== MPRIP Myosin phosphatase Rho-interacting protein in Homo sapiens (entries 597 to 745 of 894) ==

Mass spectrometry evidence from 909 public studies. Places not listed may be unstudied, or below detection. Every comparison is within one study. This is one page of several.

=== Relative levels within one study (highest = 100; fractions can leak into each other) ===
• CAL-33 cells 100, SK-N-AS cells 52, HEK293T cells 44, Jurkat cells 27
• white adipose tissue 100, adipocytes 54, stromal vascular fraction 46
• RPE1 cells 100, U2OS cells 55, HCT116 cells 47, HEK293T cells 35
• SNU-182 cells 100, SNU-387 cells 34, HLF cells 26, PH5CH hepatocytes 24, down to Hep3B cells 4
• NCI-H1975 cells 100, LPS141 cells 59, NCI-H2030 cells 44, SK-MEL-147 cells 30, down to Jurkat cells 5
• SW1990 cells 100, AsPC-1 cells 47, HPAC cells 40, Panc 10.05 cells 24, down to MIA PaCa-2 cells 18
• A549 cells 100, U2OS cells 50, GAMG cells 41, LNCaP cells 21, down to RKO cells 4
• SNU-182 cells 100, SNU-387 cells 34, HLF cells 26, PH5CH cells 24, down to Hep3B cells 4
• pancreatic stellate cells 100, PANC-1 and stellate cell co-culture 44
• pancreatic stellate cells 100, PANC-1 and stellate cell co-culture 15, PANC-1 cells 4
• SK-OV-3 cells 100, KURAMOCHI cells 63, NIH:OVCAR-3 cells 60, ES-2 cells 59, down to A2780 cells 36
• fractions of neural stem cells: nucleus 100, whole 32, cytosol 28
• fractions of aorta: heparin cation exchange peak 100, whole extract 19, anion exchange late peak 5

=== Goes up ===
• human A549 lung carcinoma cells; cisplatin vs dimethylformamide vehicle: 1.5× (n=5)
• human ASC/TERT1 adipose-derived mesenchymal stem cells carrying an empty vector; osteogenic induction for 14 days vs growth medium (day 0), mock control cells: 2.1× (n=3)
• human ASC/TERT1 adipose-derived mesenchymal stem cells carrying a control shRNA vector; osteogenic induction for 14 days vs growth medium (day 0), control shRNA cells: 1.7× (n=3)
• colon tissue from colorectal cancer patients; colorectal cancer tumor vs adjacent normal tissue: 1.6× (n=45)
• human EW-22 Ewing sarcoma cells with doxycycline-inducible EWSR1-FLI1 shRNA; doxycycline-induced EWSR1-FLI1 knockdown vs untreated: 1.5× (n=3)
• human HEK293 cells; ATP5F1B knockout vs wild type: 1.8× (n=3)
• human HEK293 wild-type cells; hypoxia (1% O2, 1 week) vs normoxia (21% O2): 1.7× (n=3)
• human HEK293T cells; chronic heat stress 39 °C for 4 days vs 37 °C, wild type: 1.7× (n=3)
• human HEK293T cells; chronic heat stress 39 °C for 4 days vs 37 °C, Hsp90α knockout: 1.6× (n=3)
• human HEK293T cells; MLN4924 vs DMSO in complete medium: 1.7× (n=4)
• human hiPSC-derived Ngn2-induced neurons vs human hiPSCs; Ngn2-induced neurons (18 days) vs hiPSCs: 2.7× (n=2)
• H9 human embryonic stem cells differentiating into induced neurons by NGN2 induction; day 1 vs day 0 of neuronal differentiation: 2.2× (n=2)
• H9 human embryonic stem cells differentiating into induced neurons by NGN2 induction; day 2 vs day 0 of neuronal differentiation: 3.9× (n=2)
• H9 human embryonic stem cells differentiating into induced neurons by NGN2 induction; day 4 vs day 0 of neuronal differentiation: 4.1× (n=2)
• H9 human embryonic stem cells differentiating into induced neurons by NGN2 induction; day 6 vs day 0 of neuronal differentiation: 3× (n=2); this study has 3 more such comparisons
• human iPSC-derived NGN2-induced glial-free excitatory neurons (igNeurons) differentiated from iPSCs; 9 days of differentiation vs undifferentiated iPSCs: 6.3× (n=3)
• human iPSC-derived cardiomyocytes; day 60 vs day 5 of maturation, cTnC D65A mutant: 2.7× (n=3)
• human induced pluripotent stem cells differentiated into keratinocytes in culture; day 17 of differentiation vs day 0: 2.8× (n=5)
• human KOLF2.1J iPSCs differentiated into neurons in culture; day 3 of neuronal differentiation vs undifferentiated iPSCs: 1.7× (n=5)
• human KOLF2.1J iPSCs differentiated into neurons in culture; day 7 of neuronal differentiation vs undifferentiated iPSCs: 2.8× (n=5)
• human KOLF2.1J iPSCs differentiated into neurons in culture; day 10 of neuronal differentiation vs undifferentiated iPSCs: 3.3× (n=5)
• human KOLF2.1J iPSCs differentiated into neurons in culture; day 14 of neuronal differentiation vs undifferentiated iPSCs: 3.2× (n=5); this study has 2 more such comparisons
• human NGN3-inducible iPSC-derived neurons (NGN3m line) differentiated in culture; day 1 vs day 0 of doxycycline-induced NGN3 differentiation: 4.1× (n=3)
• human NGN3-inducible iPSC-derived neurons (NGN3m line) differentiated in culture; day 3 vs day 0 of doxycycline-induced NGN3 differentiation: 5.4× (n=3)
• human NGN3-inducible iPSC-derived neurons (NGN3m line) differentiated in culture; day 5 vs day 0 of doxycycline-induced NGN3 differentiation: 4.9× (n=3)
• human Ff-I01 iPSCs differentiated into hepatocyte-like cells in 2D culture; day 17 of differentiation vs day 0 iPSCs: 1.8× (n=2)
• human Ff-I01 iPSCs differentiated into hepatocyte-like cells in 2D culture; day 21 of differentiation vs day 0 iPSCs: 1.5× (n=3)
• human K029A melanoma cells; chronic BRAF-inhibitor resistant vs parental, both DMSO-treated: 3× (n=3)
• human K029A melanoma cells; pitavastatin plus GGPP vs pitavastatin alone, in BRAF-inhibitor resistant cells: 1.5× (n=3)
• RIPA-soluble protein fraction of human liver tissue; severe alcohol-related hepatitis vs healthy liver: 2.7× (n=11)
• RIPA-soluble protein fraction of human liver tissue; alcohol-related cirrhosis vs healthy liver: 2.2× (n=11)
• human MCF10A cells; TGF-β1 (10 days) vs untreated: 1.6× (n=2)
• human MDA-MB-231 breast cancer cells; palbociclib (7 days) vs DMSO, in serum-containing medium: 1.5× (n=2)
• human MDA-MB-231 breast cancer cells; palbociclib (7 days) vs DMSO, serum-free medium for the last 24 h: 1.5× (n=3)
• serum-free culture medium of human MDA-MB-231 breast cancer cells; palbociclib (7 days) vs DMSO: 1.5× (n=3)
• human MDA-MB-231 breast cancer cells vs human MCF-10A breast epithelial cells; MDA-MB-231 triple-negative breast cancer cells vs non-tumorigenic MCF-10A cells: 2× (n=9)
• human MHH-ES-1 Ewing sarcoma cells with doxycycline-inducible EWSR1-FLI1 shRNA; doxycycline-induced EWSR1-FLI1 knockdown vs untreated: 2.5× (n=3)
• human MO3.13 oligodendroglial cell line; PMA (96 h) vs untreated: 1.7× (n=3)
• formalin-fixed paraffin-embedded pancreas tissue from people; pancreatic ductal adenocarcinoma vs normal: 4.9× (n=9)
• human PaTu-8902 pancreatic cancer cells; 500 nM brequinar (7 days) vs DMSO: 1.3× (n=3)
• human PaTu-8988T pancreatic cancer cells; 5 uM brequinar (24 h) vs DMSO: 1.4× (n=3)
• human RD-ES Ewing sarcoma cells with doxycycline-inducible EWSR1-FLI1 shRNA; doxycycline-induced EWSR1-FLI1 knockdown vs untreated: 2× (n=3)
• human ReNcell neural stem cells differentiated into neurons; day 8 vs day 0 of neuronal induction, 2D culture: 1.3× (n=2)
• human RKO colon carcinoma cells; vemurafenib-resistant vs vemurafenib-sensitive parental cells: 2.6× (n=7)
• human SUM159 breast cancer cells; MZ1-resistant vs parental: 1.6× (n=4)
• human WI-38 fibroblast cells; aging vs control: 1.9×

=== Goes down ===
• human 22Rv1 prostate cancer cells; long-term zinc treatment vs untreated: 2.6× (n=3)
• human 22Rv1 prostate cancer cells vs human RWPE-1 benign prostate epithelial cells; 22Rv1 prostate cancer cells vs benign RWPE-1 cells, both in MEM: 2× (n=3)
• human A1847 ovarian cancer cells; dBET6-resistant vs parental: 1.6× (n=4)
• human A375 melanoma cells; CR-1-31-B (10 nM, 36 h) vs DMSO: 1.7× (n=4)
• BRAF-inhibitor-resistant human A375R melanoma cells selected with PLX4032; CR-1-31-B (10 nM, 36 h) vs DMSO: 1.9× (n=4)
• adrenal gland tissue from children; adrenocortical tumour vs normal adrenal tissue: 1.6× (n=32)
• brain microvessels isolated from post-mortem human cortex; development group (neonates and infants) vs children and adults: 2× (n=10)
• normal human dermal fibroblasts cultured in vitro; conversion into adipocyte-like cells vs non-converted fibroblasts: 2.1× (n=6)
• human neocortex-derived neuroepithelial stem cell cultures; 120 days of differentiation vs undifferentiated stem cells: 1.8× (n=2)
• adipocytes differentiated in culture from stromal vascular fraction cells of human subcutaneous adipose tissue; rosiglitazone vs solvent control: 1.9× (n=7)
• human H9 embryonic stem cells grown on Matrigel after passage on mouse feeder fibroblasts; DAP5 shRNA knockdown vs non-targeting shRNA: 2.2× (n=4)
• esophageal biopsies from humans; Barrett's esophagus vs normal esophagus: 1.8× (n=5)
• human HEK293T cells; cysteine-free medium vs complete medium (24 h): 1.5× (n=4)
• human HFF-1 foreskin fibroblasts; HCMV infection (72 h) vs mock, in wild-type cells: 1.5× (n=4)
• human HT-1080 fibrosarcoma cells; RSL3 vs vehicle (DMSO): 1.3× (n=3)
• human induced pluripotent stem cells 201B7 vs human dermal fibroblasts HDF1388 in culture; iPSC 201B7 vs parental dermal fibroblasts: 3.7× (n=3)
• human Ff-I01 iPSCs differentiated into hepatocyte-like cells in 2D culture; day 4 of differentiation vs day 0 iPSCs: 1.4× (n=2)
• human K029A melanoma cells; pitavastatin (24 h) vs DMSO, in BRAF-inhibitor resistant cells: 1.6× (n=3)
• chronically BRAF-inhibitor adapted human K029A melanoma cells; pitavastatin (24 h) vs DMSO, in LacZ-expressing cells: 1.5× (n=3)
• lysosomes isolated by Lyso-IP from human K562 CRISPRi cells (total lysosomal extract); ATP6V1E1 knockdown vs non-targeting control: 3.8× (n=3)
• immortalized human KM155C25 skeletal muscle satellite cells; differentiation day 3 (72 h) vs proliferating myoblasts (day -1): 1.3× (n=3)
• immortalized human KM155C25 skeletal muscle satellite cells; differentiation day 4 (96 h) vs proliferating myoblasts (day -1): 1.4× (n=3)
• fresh-frozen tumour tissue from patients with liver or bile duct cancers; hepatocellular carcinoma vs intrahepatic cholangiocarcinoma on normal liver: 2.9× (n=6)
• human LNCaP prostate cancer cells vs human RWPE-1 benign prostate epithelial cells; LNCaP prostate cancer cells vs benign RWPE-1 cells, both in MEM: 2.4× (n=3)
• lung tissue of non-small cell lung cancer patients; lung tumor vs normal tumor-adjacent tissue: 1.9× (n=25)
• early-stage non-small cell lung cancer tumours; squamous cell carcinoma vs adenocarcinoma: 1.6× (n=32)
• early-stage non-small cell lung cancer tumours; large cell carcinoma vs adenocarcinoma: 1.3× (n=22)
• human MCF-7 breast cancer cells FACS-sorted from 3D spheroids; co-culture with neural progenitor cells vs spheroids alone: 1.5× (n=4)
• human MCF7 breast cancer cells; long-term estrogen-deprived (LTED) vs parental, both serum-starved and unstimulated: 1.6× (n=3)
• primary human myotubes differentiated in culture from skeletal muscle myoblasts in serum-free medium; IGF1 supplementation vs none, day 8 of differentiation: 1.6× (n=4)
• primary human myotubes differentiated in culture from skeletal muscle myoblasts in serum-free medium; IGF1 supplementation vs none, day 10 of differentiation: 1.7× (n=4)
• primary human myotubes differentiated in culture from skeletal muscle myoblasts in serum-free medium; day 10 vs day 1 of differentiation, with IGF1: 1.9× (n=4)
• laser-microdissected cells from formalin-fixed prostate tissue of a patient with signet ring cell carcinoma; signet ring carcinoma cells vs non-cancerous epithelial cells: 1.7× (n=3)
• human RWPE-1 benign prostate epithelial cells; KSFM vs MEM culture medium in RWPE-1 cells: 1.6× (n=3)
• in vitro differentiated human SGBS adipocytes; 10 µM TBBPS vs DMSO (8 days): 1.5× (n=4)
• human SH-SY5Y neuroblastoma cells; retinoic acid then retinoic acid plus TPA in 3% FBS for 6 days vs undifferentiated: 1.5× (n=3)
• in vitro stimulated primary human T cells; chronic vs acute stimulation at day 6: 2.9× (n=3)
• human U937 promonocytic cells; DON plus prostratin vs untreated: 1.5× (n=3)

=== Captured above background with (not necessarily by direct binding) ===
• streptavidin pull-downs from human 16HBE bronchial epithelial cells; CAR-BirA BioID vs control construct: 280× (n=4)
• anti-FLAG pull-downs from human 293FT cells; FLAG-SPSB1 pull-down vs empty vector pull-down: quantified only in SPSB1 bait (n=4)
• anti-HA pull-downs from human A549 cells constitutively expressing HA-tagged proteins; HA-calnexin pull-down vs HA tag alone, mock-infected: 5.9× (n=4)
• anti-FLAG pull-downs from human CHLA-266 atypical teratoid rhabdoid tumor cells; 3xFLAG-AMBRA1 pull-down vs 3xFLAG alone, both with pevonedistat: 11× (n=5)
• streptavidin pull-downs from human cells expressing miniTurbo-OPTN-GFP; biotin labeling vs no biotin, both after bafilomycin A1 pretreatment: 3.9× (n=4)
• streptavidin pull-downs of biotinylated proteins from human HEK293 Flp-In T-REx cells expressing FLAG-TurboID constructs; RNPS1 C-terminal deletion-TurboID vs NLS-TurboID control: quantified only in RNPS1 DelC (n=4)
• streptavidin pull-downs of biotinylated proteins from human HEK293 Flp-In T-REx cells expressing FLAG-TurboID constructs; RNPS1 RRM-TurboID vs NLS-TurboID control: quantified only in RNPS1 RRM (n=4)
• streptavidin pull-downs from human Flp-In T-REx HEK293 cells expressing BirA* fusion proteins, treated with tetracycline and biotin; EPHB6-BirA*-FLAG pull-down vs YFP-BirA*-FLAG control: 6.2× (n=3)
• streptavidin pull-downs of biotinylated proteins from human HEK293 cells; TurboID-CFTR WT pull-down vs non-transfected cells: quantified only in TurboID-CFTR WT (n=4)
• anti-FLAG pull-downs from human HEK-293 cells; MAGOH-Δ37 pull-down vs anti-FLAG control: 3× (n=3)
• pull-downs from the nuclear fraction of DSP-crosslinked human HEK293-F cells; anti-CCT3 IP vs mock IgG IP, nuclear fraction: 2.2× (n=4)
• human 293T cells; organic solvent extraction of cross-linked nucleic acid-protein complexes vs total cell lysate: 4.1× (n=3)
• human 293T cells expressing APEX2 alone or APEX2-tagged ER exit site components; APEX2-SEC12 vs APEX2 alone, in parental cells: quantified only in PAR SEC12 (n=4)
• human 293T cells expressing APEX2 alone or APEX2-tagged ER exit site components; APEX2-SEC13 vs APEX2 alone, in parental cells: quantified only in PAR SEC13 (n=4)
• human 293T cells expressing APEX2 alone or APEX2-tagged ER exit site components; APEX2-SEC23B vs APEX2 alone, in parental cells: quantified only in PAR SEC23B (n=4)
• human 293T cells expressing APEX2 alone or APEX2-tagged ER exit site components; APEX2-SEC24A vs APEX2 alone, in parental cells: quantified only in PAR SEC24A (n=4)
• human 293T cells expressing APEX2 alone or APEX2-tagged ER exit site components; APEX2-SEC31A vs APEX2 alone, in parental cells: quantified only in PAR SEC31A (n=4)
• streptavidin pull-downs from human HEK293T cells; miniTurbo-CSNK1G1 (30 min biotin) vs miniTurbo-V5 alone (60 min biotin): 23× (n=3)
• streptavidin pull-downs from human HEK293T cells; miniTurbo-CSNK1G2 (30 min biotin) vs miniTurbo-V5 alone (60 min biotin): 13× (n=3)
• streptavidin pull-downs from human HEK293T cells; miniTurbo-CSNK1G3 (30 min biotin) vs miniTurbo-V5 alone (60 min biotin): 10× (n=3)
• streptavidin pull-downs from human HEK293 T-REx cells expressing BirA*-FLAG fusions, induced with tetracycline and treated with biotin; EPHA2-BirA*-FLAG BioID vs YFP-BirA*-FLAG control: 5.8× (n=3)
• anti-AAK1 immunoprecipitates from human hTERT RPE1 cells; anti-AAK1 IP from wild-type vs AAK1 knockout cells: 7.5× (n=4)
• anti-MFN2 immunoprecipitations from human MShef11 embryonic stem cells vs anti-IgG control immunoprecipitations from human MShef11 embryonic stem cells; MFN2 pull-down vs IgG control pull-down, in wild-type cells: 5.6× (n=3)
• streptavidin pull-downs from a human pancreatic cell line (KP4, Suit-2 or h6c7) expressing BirA* constructs; BirA*-KRasG12V pull-down vs BirA* alone, cells on plastic dishes: quantified only in KRas plastic (n=3)
• streptavidin pull-downs from human SH-SY5Y cells stably expressing myc-APEX2-CCNF; APEX2-CCNF biotinylation with biotin-phenol vs without biotin-phenol: quantified only in with biotin-phenol (n=3)
• SMANTIS antisense-oligonucleotide pull-downs from UV-crosslinked human THP-1 monocytic cells; SMANTIS pulldown in NTC cells vs SMANTIS knockout cells: 2.1× (n=4)

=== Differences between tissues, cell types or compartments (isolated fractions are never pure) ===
• Homo sapiens A549 cells; late vs early endosomes, infected without amphotericin B: 3.1× lower (n=3)
• guanidine-HCl extracts of thoracic aortic aneurysm tissue from patients; heparin cation exchange peak vs protein extract: 5.6× higher (n=4)
• Homo sapiens CD4+ T cells; membrane/organelle fraction vs cytosol, resting cells: 2× lower (n=3)
• cortical brain tissue of healthy adult humans; isolated cerebral vessels vs bulk cortical tissue: 6.9× higher (n=4)
• Homo sapiens cultured cells; nucleus vs cytoplasm in mock-infected cells: 12× higher (n=4)
• Homo sapiens; fibroblasts vs embryonic stem cells: 3.2× higher (n=3)
• laser-capture microdissected formalin-fixed lung tissue from humans; fibroblastic foci vs IPF alveoli: 11× lower (n=12)
• Homo sapiens; fibroblasts vs iPSCs: 3.9× higher (n=3)
• Homo sapiens; foreskin fibroblasts vs H9 embryonic stem cells: 2.8× higher (n=3)
• Homo sapiens; foreskin fibroblasts vs HS980 embryonic stem cells: 3.1× higher (n=3)
• Homo sapiens foreskin fibroblasts; nuclear vs cytoplasmic fraction, mock-infected: 11× higher (n=3)
• Homo sapiens HEK293F cells; nuclear fraction vs cytoplasmic fraction: 5.7× higher (n=4)
• Homo sapiens; hepatic stellate cells vs hepatocytes: 16× higher (n=3)
• Homo sapiens; HepG2 cells vs PH5CH hepatocytes: 3.8× lower (n=3)
• Homo sapiens; HUVECs vs iPSCs: 1.6× higher (n=3)
• Homo sapiens iPSC-derived cortical neurons; neurites vs somata, wild-type ZNF804A: 1.9× higher (n=5)
• extracellular vesicles from conditioned medium of human Jurkat cells; 100,000 g pellet vs 10,000 g pellet: 6.6× lower (n=3)
• Homo sapiens; KURAMOCHI vs OVSAHO cells: 1.7× higher (n=6)
• Homo sapiens; liver sinusoidal endothelial cells vs hepatocytes: 3.9× higher (n=3)
• human neural stem cells; nucleus vs whole cell input: 3.1× higher (n=4)
• human neural stem cells; nucleus vs cytosol: 3.5× higher (n=4)
• Homo sapiens; stroma vs tumor epithelium: 3.4× higher (n=15)
• Homo sapiens; whole adipose tissue vs stromal vascular fraction: 2.2× higher (n=7)

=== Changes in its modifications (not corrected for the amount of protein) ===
• S1014 phosphorylation (Q6WCQ1): human RPE1 epithelial cells; DYRK1B-SFB overexpression (doxycycline, 36 h) vs DYRK1B control line: 5.1× higher (n=2)
• S1016 phosphorylation (Q6WCQ1): human RPE1 epithelial cells; DYRK1B-SFB overexpression (doxycycline, 36 h) vs DYRK1B control line: 2.2× higher (n=2)
• S1022 phosphorylation (Q6WCQ1): human retinal pigment epithelial cells; okadaic acid vs untreated: 1.4× lower (n=3)